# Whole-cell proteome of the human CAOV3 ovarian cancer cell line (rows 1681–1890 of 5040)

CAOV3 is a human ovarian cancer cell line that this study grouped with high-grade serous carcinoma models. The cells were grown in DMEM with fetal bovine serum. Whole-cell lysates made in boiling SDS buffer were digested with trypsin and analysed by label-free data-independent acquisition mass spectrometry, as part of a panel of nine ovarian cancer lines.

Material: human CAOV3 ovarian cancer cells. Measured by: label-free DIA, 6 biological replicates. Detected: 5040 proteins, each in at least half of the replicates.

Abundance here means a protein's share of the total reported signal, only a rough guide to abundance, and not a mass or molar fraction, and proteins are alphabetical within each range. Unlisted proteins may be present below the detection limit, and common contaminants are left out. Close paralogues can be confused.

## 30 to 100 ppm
gene name	protein name
ABCF2	ATP-binding cassette sub-family F member 2
ABCF3	ATP-binding cassette sub-family F member 3
ABHD10	Palmitoyl-protein thioesterase ABHD10, mitochondrial
ABI1	Abl interactor 1
ACOT1	Acyl-coenzyme A thioesterase 1
ACTBL2	Beta-actin-like protein 2
AGFG1	Arf-GAP domain and FG repeat-containing protein 1
AIG1	Androgen-induced gene 1 protein
AK6	Adenylate kinase isoenzyme 6
ALDH2	Aldehyde dehydrogenase, mitochondrial
APPL1	DCC-interacting protein 13-alpha
ARF5	ADP-ribosylation factor 5
ARMC8	Armadillo repeat-containing protein 8
ARMT1	Damage-control phosphatase ARMT1
AS3MT	Arsenite methyltransferase
ATP6V1C1	V-type proton ATPase subunit C 1
ATP6V1H	V-type proton ATPase subunit H
BAZ1B	Tyrosine-protein kinase BAZ1B
BCLAF1	Bcl-2-associated transcription factor 1
BZW2	eIF5-mimic protein 1
C12orf57	Protein C10
CARM1	Histone-arginine methyltransferase CARM1
CBR3	Carbonyl reductase [NADPH] 3
CCDC47	PAT complex subunit CCDC47
CD109	CD109 antigen
CDK11B/CDK11A	Cyclin-dependent kinase 11B
CEBPZ	CCAAT/enhancer-binding protein zeta
CFL2	Cofilin-2
CHD3/CHD4	Chromodomain-helicase-DNA-binding protein 3
CHMP3	Charged multivesicular body protein 3
CHMP5	Charged multivesicular body protein 5
CIAO1	Probable cytosolic iron-sulfur protein assembly protein CIAO1
CIRBP	Cold-inducible RNA-binding protein
CLCC1	Chloride channel CLIC-like protein 1
CLIP1	CAP-Gly domain-containing linker protein 1
CNOT10	CCR4-NOT transcription complex subunit 10
CNPY3	Protein canopy homolog 3
COPE	Coatomer subunit epsilon
CRTAP	Cartilage-associated protein
CSK	Tyrosine-protein kinase CSK
CSNK2A1	Casein kinase II subunit alpha
CTBP2	C-terminal-binding protein 2
CYB5A	Cytochrome b5
DCTN1	Dynactin subunit 1
DDX18	ATP-dependent RNA helicase DDX18
DHRS7	Dehydrogenase/reductase SDR family member 7
DHX16	Pre-mRNA-splicing factor ATP-dependent RNA helicase DHX16
DHX30	ATP-dependent RNA helicase DHX30
DIABLO	Diablo IAP-binding mitochondrial protein
DPM1	Dolichol-phosphate mannosyltransferase subunit 1
DSG2	Desmoglein-2
EBNA1BP2	Probable rRNA-processing protein EBP2
EFHD2	EF-hand domain-containing protein D2
EIF1B/EIF1	Eukaryotic translation initiation factor 1b
EIF2AK2	Interferon-induced, double-stranded RNA-activated protein kinase
EIPR1	EARP and GARP complex-interacting protein 1
EMC2	ER membrane protein complex subunit 2
EPDR1	Mammalian ependymin-related protein 1
EXOC4	Exocyst complex component 4
FADS2	Acyl-CoA 6-desaturase
FERMT2	Fermitin family homolog 2
FHL2	Four and a half LIM domains protein 2
FLII	Protein flightless-1 homolog
FLOT2	Flotillin-2
FUBP3	Far upstream element-binding protein 3
GALE	UDP-glucose 4-epimerase
GAPVD1	GTPase-activating protein and VPS9 domain-containing protein 1
GCDH	Glutaryl-CoA dehydrogenase, mitochondrial
GIPC1	PDZ domain-containing protein GIPC1
GMPPA	Mannose-1-phosphate guanylyltransferase regulatory subunit alpha
GOLM2	Protein GOLM2
GORASP2	Golgi reassembly-stacking protein 2
GPAA1	GPI-anchor transamidase component GPAA1
GRB2	Growth factor receptor-bound protein 2
GSK3B	Glycogen synthase kinase-3 beta
GSTT2/GSTT2B	Glutathione S-transferase theta-2
GTF3C1	General transcription factor 3C polypeptide 1
GUSB	Beta-glucuronidase
HARS2	Histidine--tRNA ligase, mitochondrial
HIP1R	Huntingtin-interacting protein 1-related protein
HNRNPH2	Heterogeneous nuclear ribonucleoprotein H2
HSPBP1	Hsp70-binding protein 1
HTATSF1	17S U2 SnRNP complex component HTATSF1
HTRA1	Serine protease HTRA1
HYI	Putative hydroxypyruvate isomerase
IARS2	Isoleucine--tRNA ligase, mitochondrial
ICMT	Protein-S-isoprenylcysteine O-methyltransferase
IER3IP1	Immediate early response 3-interacting protein 1
IFI35	Interferon-induced 35 kDa protein
IGBP1	Immunoglobulin-binding protein 1
ITM2C	Integral membrane protein 2C
KEAP1	Kelch-like ECH-associated protein 1
KTN1	Kinectin
LANCL1	Glutathione S-transferase LANCL1
LCMT1	Leucine carboxyl methyltransferase 1
LEMD2	LEM domain-containing protein 2
LIPA	Lysosomal acid lipase/cholesteryl ester hydrolase
LRBA	Lipopolysaccharide-responsive and beige-like anchor protein
LSM14A	Protein LSM14 homolog A
LUC7L2	Putative RNA-binding protein Luc7-like 2
MAGT1	Dolichyl-diphosphooligosaccharide--protein glycosyltransferase subunit MAGT1
MAPRE1	Microtubule-associated protein RP/EB family member 1
MBNL1	Muscleblind-like protein 1
MCFD2	Multiple coagulation factor deficiency protein 2
MCU	Calcium uniporter protein, mitochondrial
MEPCE	7SK snRNA methylphosphate capping enzyme
MICAL3	[F-actin]-monooxygenase MICAL3
MIEN1	Migration and invasion enhancer 1
MMP14	Matrix metalloproteinase-14
MMUT	Methylmalonyl-CoA mutase, mitochondrial
MPST	3-mercaptopyruvate sulfurtransferase
MRPL27	Large ribosomal subunit protein bL27m
MRPL43	Large ribosomal subunit protein mL43
MRPL46	Large ribosomal subunit protein mL46
MRPL47	Large ribosomal subunit protein uL29m
MRPL50	Large ribosomal subunit protein mL50
MRPL55	Large ribosomal subunit protein mL55
MRPS24	Small ribosomal subunit protein uS3m
MTMR2	Phosphatidylinositol-3,5-bisphosphate 3-phosphatase MTMR2
NAA50	N-alpha-acetyltransferase 50
NAGK	N-acetyl-D-glucosamine kinase
NAXE	NAD(P)H-hydrate epimerase
NDUFB3	NADH dehydrogenase [ubiquinone] 1 beta subcomplex subunit 3
NECAP1	Adaptin ear-binding coat-associated protein 1
NIBAN1	Protein Niban 1
NMRAL1	NmrA-like family domain-containing protein 1
NOMO1	BOS complex subunit NOMO1
NPC1	NPC intracellular cholesterol transporter 1
NUDCD2	NudC domain-containing protein 2
NUDT3	Diphosphoinositol polyphosphate phosphohydrolase 1
NUP160	Nuclear pore complex protein Nup160
NUP37	Nucleoporin Nup37
OGT	UDP-N-acetylglucosamine--peptide N-acetylglucosaminyltransferase 110 kDa subunit
OSBP2	Oxysterol-binding protein 2
OSGEP	tRNA N6-adenosine threonylcarbamoyltransferase
OSTC	Oligosaccharyltransferase complex subunit OSTC
P4HA1	Prolyl 4-hydroxylase subunit alpha-1
PAIP1	Polyadenylate-binding protein-interacting protein 1
PANK4	4'-phosphopantetheine phosphatase
PDLIM4	PDZ and LIM domain protein 4
PFDN6	Prefoldin subunit 6
PI4KA	Phosphatidylinositol 4-kinase alpha
PIN4	Peptidyl-prolyl cis-trans isomerase NIMA-interacting 4
PKP3	Plakophilin-3
PLS1	Plastin-1
PMPCA	Mitochondrial-processing peptidase subunit alpha
PMPCB	Mitochondrial-processing peptidase subunit beta
PMVK	Phosphomevalonate kinase
PNN	Pinin
POLD1	DNA polymerase delta catalytic subunit
POLR1F	DNA-directed RNA polymerase I subunit RPA43
POLR2A	DNA-directed RNA polymerase II subunit RPB1
PPP4R1	Serine/threonine-protein phosphatase 4 regulatory subunit 1
PPP6R3	Serine/threonine-protein phosphatase 6 regulatory subunit 3
PRKRA	Interferon-inducible double-stranded RNA-dependent protein kinase activator A
PRPF40A	Pre-mRNA-processing factor 40 homolog A
PRRC2C	Protein PRRC2C
PSMB9	Proteasome subunit beta type-9
PSME3	Proteasome activator complex subunit 3
PSMG1	Proteasome assembly chaperone 1
PSPC1	Paraspeckle component 1
PTPA	Serine/threonine-protein phosphatase 2A activator
PYCR2	Pyrroline-5-carboxylate reductase 2
Q6ZSR9	Uncharacterized protein FLJ45252
RAB10	Ras-related protein Rab-10
RAB13	Ras-related protein Rab-13
RAB5A	Ras-related protein Rab-5A
RAB5B	Ras-related protein Rab-5B
RAE1	mRNA export factor RAE1
RANBP2	E3 SUMO-protein ligase RanBP2
RECQL	ATP-dependent DNA helicase Q1
RHOA	Transforming protein RhoA
RIC8A	Chaperone Ric-8A
RPS6KA1	Ribosomal protein S6 kinase alpha-1
RTF1	RNA polymerase-associated protein RTF1 homolog
SDC1	Syndecan-1
SF3B6	Splicing factor 3B subunit 6
SHMT1	Serine hydroxymethyltransferase, cytosolic
SLBP	Histone RNA hairpin-binding protein
SLC12A7	Solute carrier family 12 member 7
SLC30A1	Proton-coupled zinc antiporter SLC30A1
SLC35A4	SLC35A4 upstream open reading frame protein
SLC35B1	Solute carrier family 35 member B1
SNW1	SNW domain-containing protein 1
SPART	Spartin
SPOCK2	Testican-2
SSH3	Protein phosphatase Slingshot homolog 3
STK24	Serine/threonine-protein kinase 24
SURF4	Surfeit locus protein 4
SVIP	Small VCP/p97-interacting protein
TARDBP	TAR DNA-binding protein 43
TCOF1	Treacle protein
TFAM	Transcription factor A, mitochondrial
THOC2	THO complex subunit 2
TIAL1	Nucleolysin TIAR
TIGAR	Fructose-2,6-bisphosphatase TIGAR
TM7SF2	Delta(14)-sterol reductase TM7SF2
TMPO	Lamina-associated polypeptide 2, isoform alpha
TPM1	Tropomyosin alpha-1 chain
TPM2	Tropomyosin beta chain
UBA3	NEDD8-activating enzyme E1 catalytic subunit
UBL5	Ubiquitin-like protein 5
UCHL3	Ubiquitin carboxyl-terminal hydrolase isozyme L3
VAMP7	Vesicle-associated membrane protein 7
VPS29	Vacuolar protein sorting-associated protein 29
VTA1	Vacuolar protein sorting-associated protein VTA1 homolog
WASL	Actin nucleation-promoting factor WASL
XPOT	Exportin-T
YARS2	Tyrosine--tRNA ligase, mitochondrial
YES1	Tyrosine-protein kinase Yes